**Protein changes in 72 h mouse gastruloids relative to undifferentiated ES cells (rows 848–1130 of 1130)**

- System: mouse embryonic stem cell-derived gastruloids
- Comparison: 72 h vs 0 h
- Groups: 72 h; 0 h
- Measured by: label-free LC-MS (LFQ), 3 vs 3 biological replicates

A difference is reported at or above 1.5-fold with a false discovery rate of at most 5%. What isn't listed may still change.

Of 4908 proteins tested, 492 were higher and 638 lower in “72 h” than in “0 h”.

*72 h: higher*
- Chd7 [A2AJK6] [1.6-fold, 3/3 agree]
- Dbn1 [Q9QXS6] [1.6-fold, 3/3 agree]
- Morf4l1 [P60762] [1.6-fold, 3/3 agree]
- Dctn6 [Q9WUB4] [1.6-fold, 3/3 agree]
- Gosr2 [O35166] [1.6-fold, 3/3 agree]
- Coa7 [Q921H9] [1.6-fold, 3/3 agree]
- G3bp2 [P97379] [1.6-fold, 3/3 agree]
- Elob [P62869] [1.6-fold, 3/3 agree]
- Lancl2 [Q9JJK2] [1.6-fold, 3/3 agree]
- Zc3hav1l [Q8BFR1] [1.6-fold, 3/3 agree]
- Ubl5 [Q9EPV8] [1.6-fold, 3/3 agree]
- Arpc1a [Q9R0Q6] [1.6-fold, 3/3 agree]
- Ubap2 [Q91VX2] [1.6-fold, 3/3 agree]
- Prdx6 [O08709] [1.6-fold, 3/3 agree]
- Nefl [P08551] [1.6-fold, 3/3 agree]
- Smg9 [Q9DB90] [1.6-fold, 3/3 agree]
- Ybx1 [P62960] [1.6-fold, 3/3 agree]
- Tmem214 [Q8BM55] [1.6-fold, 3/3 agree]
- Eef2 [P58252] [1.6-fold, 3/3 agree]
- Txnrd3 [Q99MD6] [1.6-fold, 3/3 agree]
- Dbnl [Q62418] [1.6-fold, 3/3 agree]
- Sec11a [Q9R0P6] [1.6-fold, 3/3 agree]
- Pgrmc1 [O55022] [1.5-fold, 3/3 agree]
- Cbl [P22682] [1.5-fold, 3/3 agree]
- Mkln1 [O89050] [1.5-fold, 3/3 agree]
- RO60 [O08848] [1.5-fold, 3/3 agree]
- Raver1 [Q9CW46] [1.5-fold, 3/3 agree]
- Coprs [Q9CQ13] [1.5-fold, 3/3 agree]
- Eya3 [P97480] [1.5-fold, 3/3 agree]
- Tbca [P48428] [1.5-fold, 3/3 agree]
- Hjurp [Q6PG16] [1.5-fold, 3/3 agree]
- Mpp1 [P70290] [1.5-fold, 3/3 agree]
- Rida [P52760] [1.5-fold, 3/3 agree]
- Emc3 [Q99KI3] [1.5-fold, 3/3 agree]
- Acsl4 [Q9QUJ7] [1.5-fold, 3/3 agree]
- Tbl1x [Q9QXE7] [1.5-fold, 3/3 agree]
- Cyria [Q8BHZ0] [1.5-fold, 3/3 agree]
- Med14 [A2ABV5] [1.5-fold, 3/3 agree]
- Kgd4 [Q9CQX8] [1.5-fold, 3/3 agree]
- Mogs [Q80UM7] [1.5-fold, 3/3 agree]
- Jpt2 [Q6PGH2] [1.5-fold, 3/3 agree]
- Acot1 [O55137] [1.5-fold, 3/3 agree]
- Gmps [Q3THK7] [1.5-fold, 3/3 agree]
- Nrbp1 [Q99J45] [1.5-fold, 3/3 agree]
- Srprb [P47758] [1.5-fold, 3/3 agree]
- Ctdnep1 [Q3TP92] [1.5-fold, 3/3 agree]
- Fdft1 [P53798] [1.5-fold, 3/3 agree]
- Asf1a [Q9CQE6] [1.5-fold, 3/3 agree]
- Flcn [Q8QZS3] [1.5-fold, 3/3 agree]
- Ptcd1 [Q8C2E4] [1.5-fold, 2/2 agree]
- Kif1c [O35071] [1.5-fold, 3/3 agree]
- Unc45a [Q99KD5] [1.5-fold, 3/3 agree]
- Dctn3 [Q9Z0Y1] [1.5-fold, 3/3 agree]
- Nme3 [Q9WV85] [1.5-fold, 3/3 agree]
- Map1s [Q8C052] [1.5-fold, 3/3 agree]
- Ecpas [Q6PDI5] [1.5-fold, 3/3 agree]
- Rbpms2 [Q8VC52] [1.5-fold, 3/3 agree]
- Wdr77 [Q99J09] [1.5-fold, 3/3 agree]
- Mtr [A6H5Y3] [1.5-fold, 3/3 agree]
- Tax1bp1 [Q3UKC1] [1.5-fold, 3/3 agree]
- Fis1 [Q9CQ92] [1.5-fold, 3/3 agree]
- Rpusd4 [Q9CWX4] [1.5-fold, 3/3 agree]
- Ercc6l [Q8BHK9] [1.5-fold, 3/3 agree]
- Dnaja2 [Q9QYJ0] [1.5-fold, 3/3 agree]
- Tp53bp1 [P70399] [1.5-fold, 3/3 agree]
- Tmx2 [Q9D710] [1.5-fold, 3/3 agree]
- Ctu2 [Q3U308] [1.5-fold, 3/3 agree]
- Gstm5 [P48774] [1.5-fold, 3/3 agree]
- Ccdc137 [Q8R0K4] [1.5-fold, 3/3 agree]
- Ankrd17 [Q99NH0] [1.5-fold, 3/3 agree]
- Coro1b [Q9WUM3] [1.5-fold, 3/3 agree]
- Pithd1 [Q8BWR2] [1.5-fold, 3/3 agree]
- Chka [O54804] [1.5-fold, 3/3 agree]
- Nherf1 [P70441] [1.5-fold, 3/3 agree]
- Arl8a [Q8VEH3] [1.5-fold, 3/3 agree]
- Tpp1 [O89023] [1.5-fold, 3/3 agree]
- Acaca [Q5SWU9] [1.5-fold, 3/3 agree]

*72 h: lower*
- Gng12 [Q9DAS9] [1.8-fold, 2/2 agree]
- Limk2 [O54785] [1.7-fold, 2/2 agree]
- Rsu1 [Q01730] [1.7-fold, 3/3 agree]
- Man2c1 [Q91W89] [1.7-fold, 3/3 agree]
- Nid2 [O88322] [1.7-fold, 3/3 agree]
- Ears2 [Q9CXJ1] [1.7-fold, 3/3 agree]
- Tpd52 [Q62393] [1.7-fold, 3/3 agree]
- Cisd3 [B1AR13] [1.7-fold, 2/2 agree]
- Slk [O54988] [1.7-fold, 3/3 agree]
- Kdm5b [Q80Y84] [1.7-fold, 3/3 agree]
- Sntb2 [Q61235] [1.7-fold, 3/3 agree]
- Bard1 [O70445] [1.7-fold, 3/3 agree]
- Esco2 [Q8CIB9] [1.7-fold, 3/3 agree]
- Lrpap1 [P55302] [1.7-fold, 3/3 agree]
- Acsl1 [P41216] [1.7-fold, 3/3 agree]
- Ubxn7 [Q6P5G6] [1.7-fold, 3/3 agree]
- Pck2 [Q8BH04] [1.7-fold, 3/3 agree]
- Spag9 [Q58A65] [1.7-fold, 2/2 agree]
- Ufsp2 [Q99K23] [1.7-fold, 2/2 agree]
- Gm6871 [L7N1Z0] [1.7-fold, 2/2 agree]
- Bckdhb [Q6P3A8] [1.7-fold, 3/3 agree]
- Ephx2 [P34914] [1.7-fold, 3/3 agree]
- Sumf2 [Q8BPG6] [1.7-fold, 3/3 agree]
- Tars2 [Q3UQ84] [1.7-fold, 3/3 agree]
- Mideas [E9Q2I4] [1.7-fold, 2/2 agree]
- Itga3 [Q62470] [1.7-fold, 3/3 agree]
- Eefsec [Q9JHW4] [1.7-fold, 3/3 agree]
- Csrp1 [P97315] [1.7-fold, 3/3 agree]
- Kiaa2013 [Q91X21] [1.7-fold, 2/2 agree]
- Aars2 [Q14CH7] [1.7-fold, 3/3 agree]
- Znf451 [Q8C0P7] [1.7-fold, 3/3 agree]
- Tbc1d13 [Q8R3D1] [1.7-fold, 3/3 agree]
- Herc4 [Q6PAV2] [1.7-fold, 3/3 agree]
- Git1 [Q68FF6] [1.7-fold, 3/3 agree]
- Ndufa7 [Q9Z1P6] [1.7-fold, 3/3 agree]
- Pex16 [Q91XC9] [1.7-fold, 3/3 agree]
- Fhl1 [P97447] [1.7-fold, 3/3 agree]
- Tipin [Q91WA1] [1.7-fold, 3/3 agree]
- Golga3 [P55937] [1.7-fold, 3/3 agree]
- Slc7a5 [Q9Z127] [1.7-fold, 3/3 agree]
- Got1 [P05201] [1.7-fold, 3/3 agree]
- Ankrd28 [Q505D1] [1.7-fold, 3/3 agree]
- Lima1 [Q9ERG0] [1.7-fold, 3/3 agree]
- Src [P05480] [1.7-fold, 3/3 agree]
- Usp11 [Q99K46] [1.7-fold, 3/3 agree]
- Zfp809 [G3X9G7] [1.7-fold, 3/3 agree]
- Tmppe [D3Z286] [1.7-fold, 2/2 agree]
- Grb2 [Q60631] [1.7-fold, 3/3 agree]
- Serpinb9b [Q9DAV6] [1.7-fold, 3/3 agree]
- Yars1 [Q91WQ3] [1.7-fold, 3/3 agree]
- Oxnad1 [Q8VE38] [1.7-fold, 3/3 agree]
- Cnn2 [Q08093] [1.7-fold, 3/3 agree]
- Pkp2 [Q9CQ73] [1.7-fold, 3/3 agree]
- Phyh [O35386] [1.7-fold, 2/2 agree]
- Shmt1 [P50431] [1.7-fold, 3/3 agree]
- Pigu [Q8K358] [1.7-fold, 3/3 agree]
- Rmdn3 [Q3UJU9] [1.7-fold, 2/2 agree]
- Picalm [Q3TD51] [1.7-fold, 3/3 agree]
- Sdf4 [Q61112] [1.7-fold, 3/3 agree]
- Tkfc [Q8VC30] [1.7-fold, 3/3 agree]
- Rpl37 [Q9D823] [1.7-fold, 3/3 agree]
- Trip12 [G5E870] [1.7-fold, 3/3 agree]
- Map7d2 [A2AG50] [1.7-fold, 3/3 agree]
- Abcd3 [P55096] [1.7-fold, 3/3 agree]
- Jarid2 [Q62315] [1.7-fold, 3/3 agree]
- Acaa1a/Acaa1b [Q921H8] [1.7-fold, 3/3 agree]
- Gna11 [P21278] [1.7-fold, 3/3 agree]
- Ttc39b [Q8BYY4] [1.7-fold, 3/3 agree]
- Atp5if1 [O35143] [1.7-fold, 3/3 agree]
- Txndc12 [Q9CQU0] [1.7-fold, 3/3 agree]
- Tcf20 [Q9EPQ8] [1.7-fold, 3/3 agree]
- Mtmr7 [Q9Z2C9] [1.7-fold, 3/3 agree]
- Slc25a40 [Q8BGP6] [1.7-fold, 3/3 agree]
- Slc44a2 [Q8BY89] [1.7-fold, 3/3 agree]
- Nfu1 [Q9QZ23] [1.7-fold, 3/3 agree]
- Tasor [Q69ZR9] [1.6-fold, 3/3 agree]
- Rif1 [Q6PR54] [1.6-fold, 3/3 agree]
- Galk2 [Q68FH4] [1.6-fold, 3/3 agree]
- Ndufb9 [Q9CQJ8] [1.6-fold, 3/3 agree]
- Vars2 [Q3U2A8] [1.6-fold, 2/2 agree]
- Nsf [P46460] [1.6-fold, 3/3 agree]
- Fbxl20 [Q9CZV8] [1.6-fold, 3/3 agree]
- Xrcc5 [P27641] [1.6-fold, 3/3 agree]
- Prune1 [Q8BIW1] [1.6-fold, 3/3 agree]
- Itpr3 [P70227] [1.6-fold, 2/2 agree]
- Dnmt3l [Q9CWR8] [1.6-fold, 3/3 agree]
- Diaph1 [O08808] [1.6-fold, 3/3 agree]
- Ifrd2 [Q9D8U0] [1.6-fold, 3/3 agree]
- Ubxn1 [Q922Y1] [1.6-fold, 3/3 agree]
- Cdca8 [Q8BHX3] [1.6-fold, 3/3 agree]
- Erc1 [Q99MI1] [1.6-fold, 3/3 agree]
- Helb [Q6NVF4] [1.6-fold, 3/3 agree]
- Q91V76 (Ester hydrolase C11orf54 homolog) [1.6-fold, 3/3 agree]
- Adprh [P54923] [1.6-fold, 3/3 agree]
- Brca1 [P48754] [1.6-fold, 3/3 agree]
- Ppm1b [P36993] [1.6-fold, 3/3 agree]
- Nrm [Q8VC65] [1.6-fold, 2/2 agree]
- Inpp5d [Q9ES52] [1.6-fold, 3/3 agree]
- Slc12a4 [Q3TPD4] [1.6-fold, 3/3 agree]
- Rab5a [Q9CQD1] [1.6-fold, 3/3 agree]
- Sap30 [O88574] [1.6-fold, 3/3 agree]
- Echdc2 [Q3TLP5] [1.6-fold, 3/3 agree]
- Spdl1 [Q923A2] [1.6-fold, 3/3 agree]
- Pipox [Q9D826] [1.6-fold, 3/3 agree]
- Scp2 [P32020] [1.6-fold, 3/3 agree]
- Ppa2 [Q91VM9] [1.6-fold, 3/3 agree]
- Arnt [P53762] [1.6-fold, 3/3 agree]
- Trim27 [Q62158] [1.6-fold, 3/3 agree]
- Snx6 [Q6P8X1] [1.6-fold, 3/3 agree]
- Rilpl1 [Q9JJC6] [1.6-fold, 3/3 agree]
- Acy1 [Q99JW2] [1.6-fold, 3/3 agree]
- Castor1 [Q9CWQ8] [1.6-fold, 3/3 agree]
- Kif14 [L0N7N1] [1.6-fold, 2/2 agree]
- Mvp [Q9EQK5] [1.6-fold, 3/3 agree]
- Aldh3a2 [P47740] [1.6-fold, 3/3 agree]
- Slc25a13 [Q9QXX4] [1.6-fold, 3/3 agree]
- Pgs1 [Q8BHF7] [1.6-fold, 3/3 agree]
- Ralb [Q9JIW9] [1.6-fold, 3/3 agree]
- Vat1 [Q62465] [1.6-fold, 3/3 agree]
- Spag5 [Q7TME2] [1.6-fold, 3/3 agree]
- Sptbn2 [Q68FG2] [1.6-fold, 3/3 agree]
- Dtd2 [Q8BHA3] [1.6-fold, 3/3 agree]
- Crlf3 [Q9Z2L7] [1.6-fold, 3/3 agree]
- Bphl [Q8R164] [1.6-fold, 3/3 agree]
- Usp9x [P70398] [1.6-fold, 3/3 agree]
- Gpatch11 [Q3UFS4] [1.6-fold, 3/3 agree]
- Kdm3a [Q6PCM1] [1.6-fold, 3/3 agree]
- Anxa11 [P97384] [1.6-fold, 3/3 agree]
- Mettl5 [Q8K1A0] [1.6-fold, 3/3 agree]
- Ddx50 [Q99MJ9] [1.6-fold, 3/3 agree]
- Kif11 [Q6P9P6] [1.6-fold, 3/3 agree]
- Trim24 [Q64127] [1.6-fold, 3/3 agree]
- Dera [Q91YP3] [1.6-fold, 3/3 agree]
- Slc4a7 [Q8BTY2] [1.6-fold, 3/3 agree]
- Qki [Q9QYS9] [1.6-fold, 3/3 agree]
- Pals2 [Q9JLB0] [1.6-fold, 3/3 agree]
- Smyd3 [Q9CWR2] [1.6-fold, 3/3 agree]
- Pnpo [Q91XF0] [1.6-fold, 3/3 agree]
- Slc25a15 [Q9WVD5] [1.6-fold, 3/3 agree]
- Snx2 [Q9CWK8] [1.6-fold, 3/3 agree]
- Ska3 [Q8C263] [1.6-fold, 3/3 agree]
- Peg10 [Q7TN75] [1.6-fold, 3/3 agree]
- Psat1 [Q99K85] [1.6-fold, 3/3 agree]
- Cfdp1 [O88271] [1.6-fold, 3/3 agree]
- Rps6ka5 [Q8C050] [1.6-fold, 3/3 agree]
- Pcif1 [P59114] [1.6-fold, 2/2 agree]
- Dda1 [Q9D9Z5] [1.6-fold, 3/3 agree]
- Ezh1 [P70351] [1.6-fold, 3/3 agree]
- Ankrd13a [Q80UP5] [1.6-fold, 2/2 agree]
- Necap2 [Q9D1J1] [1.6-fold, 3/3 agree]
- Flad1 [Q8R123] [1.6-fold, 3/3 agree]
- Cul4b [A2A432] [1.6-fold, 3/3 agree]
- Sco1 [Q5SUC9] [1.6-fold, 3/3 agree]
- Hibch [Q8QZS1] [1.6-fold, 3/3 agree]
- Wdr5 [P61965] [1.6-fold, 3/3 agree]
- Npepps [Q11011] [1.6-fold, 3/3 agree]
- Pank4 [Q80YV4] [1.6-fold, 3/3 agree]
- Rpe [Q8VEE0] [1.6-fold, 3/3 agree]
- Hikeshi [Q9DD02] [1.6-fold, 3/3 agree]
- Coq6 [Q8R1S0] [1.6-fold, 3/3 agree]
- Ndufs1 [Q91VD9] [1.6-fold, 3/3 agree]
- Cox7a2 [P48771] [1.6-fold, 3/3 agree]
- Aifm1 [Q9Z0X1] [1.5-fold, 3/3 agree]
- Nans [Q99J77] [1.5-fold, 3/3 agree]
- Rnf113a2 [Q14B01] [1.5-fold, 3/3 agree]
- Kdm4c [Q8VCD7] [1.5-fold, 3/3 agree]
- Gldc [Q91W43] [1.5-fold, 3/3 agree]
- Ccna2 [P51943] [1.5-fold, 3/3 agree]
- Kntc1 [Q8C3Y4] [1.5-fold, 3/3 agree]
- Pgpep1 [Q9ESW8] [1.5-fold, 3/3 agree]
- Pdk1 [Q8BFP9] [1.5-fold, 3/3 agree]
- Tead1 [P30051] [1.5-fold, 3/3 agree]
- Ccnl1 [Q52KE7] [1.5-fold, 2/2 agree]
- Ndufa2 [Q9CQ75] [1.5-fold, 2/2 agree]
- Tsfm [Q9CZR8] [1.5-fold, 3/3 agree]
- Pigt [Q8BXQ2] [1.5-fold, 3/3 agree]
- Cars1 [Q9ER72] [1.5-fold, 3/3 agree]
- Cog6 [Q8R3I3] [1.5-fold, 3/3 agree]
- Actn4 [P57780] [1.5-fold, 3/3 agree]
- Anpep [P97449] [1.5-fold, 3/3 agree]
- Mmut [P16332] [1.5-fold, 3/3 agree]
- Nanp [Q9CPT3] [1.5-fold, 2/2 agree]
- Itpr1 [P11881] [1.5-fold, 3/3 agree]
- Zcchc8 [Q9CYA6] [1.5-fold, 3/3 agree]
- Slc29a1 [Q9JIM1] [1.5-fold, 3/3 agree]
- Plaat3 [Q8R3U1] [1.5-fold, 2/2 agree]
- Nars1 [Q8BP47] [1.5-fold, 3/3 agree]
- Ect2 [Q07139] [1.5-fold, 3/3 agree]
- Znf568 [E9PYI1] [1.5-fold, 3/3 agree]
- Mprip [P97434] [1.5-fold, 3/3 agree]
- Taf5 [Q8C092] [1.5-fold, 3/3 agree]
- Myo1b [P46735] [1.5-fold, 3/3 agree]
- Klc4 [Q9DBS5] [1.5-fold, 3/3 agree]
- Sars1 [P26638] [1.5-fold, 3/3 agree]
- Rybp [Q8CCI5] [1.5-fold, 3/3 agree]
- Brd1 [G5E8P1] [1.5-fold, 3/3 agree]
- Xrcc6 [P23475] [1.5-fold, 3/3 agree]
- Cmas [Q99KK2] [1.5-fold, 3/3 agree]
- Pex11b [Q9Z210] [1.5-fold, 2/2 agree]
- Apmap [Q9D7N9] [1.5-fold, 3/3 agree]
- Zscan21 [Q07231] [1.5-fold, 3/3 agree]
- Anp32a [O35381] [1.5-fold, 3/3 agree]
- Pc [Q05920] [1.5-fold, 3/3 agree]
- Trip11 [E9Q512] [1.5-fold, 2/2 agree]
- Ndufs4 [Q9CXZ1] [1.5-fold, 3/3 agree]
- Vasp [P70460] [1.5-fold, 3/3 agree]